# CHLRE_07g348800v5, Uncharacterized protein, Chlamydomonas reinhardtii

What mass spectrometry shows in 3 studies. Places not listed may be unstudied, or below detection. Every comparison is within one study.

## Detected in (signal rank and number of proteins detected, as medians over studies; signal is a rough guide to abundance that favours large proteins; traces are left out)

cultured cells  rank 5400 of 11000 (1 study)

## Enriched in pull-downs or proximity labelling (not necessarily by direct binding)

HA-tagged uL5 pull-down (chloramphenicol) vs untagged control pull-down [anti-HA pull-downs from Chlamydomonas reinhardtii cells]: quantified only in uL5 chloramphenicol (n=3)
uL5c-HA pull-down vs untagged control, both at 25 °C [anti-HA pull-downs of plastid ribosomes (uL5c-HA) from Chlamydomonas reinhardtii CC-1690 cells vs anti-HA pull-downs from Chlamydomonas reinhardtii CC-1690 cells without HA-tagged protein]: quantified only in L5-HA 25C (n=3)
uL5c-HA pull-down vs untagged control, both after 180 min at 40 °C [anti-HA pull-downs of plastid ribosomes (uL5c-HA) from Chlamydomonas reinhardtii CC-1690 cells vs anti-HA pull-downs from Chlamydomonas reinhardtii CC-1690 cells without HA-tagged protein]: quantified only in L5-HA 180 min heat (n=3)